## RALGAPB, Rap-GAP domain-containing protein in Cavia porcellus

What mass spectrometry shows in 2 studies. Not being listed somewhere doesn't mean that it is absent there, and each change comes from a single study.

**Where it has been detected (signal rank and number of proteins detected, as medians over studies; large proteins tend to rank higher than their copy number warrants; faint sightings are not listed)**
* retina | no. 3000 of 6600 (1 study)
* choroid | no. 4300 of 6700 (1 study)

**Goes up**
* aortic constriction plus isoproterenol heart failure vs sham control [left ventricle free wall of guinea pig hearts]: 1.7× (n=4)

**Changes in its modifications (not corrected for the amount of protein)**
* S359 phosphorylation (XP_005002826.2): aortic constriction plus isoproterenol heart failure vs sham control [left ventricle free wall of guinea pig hearts]: 1.7× lower (n=4)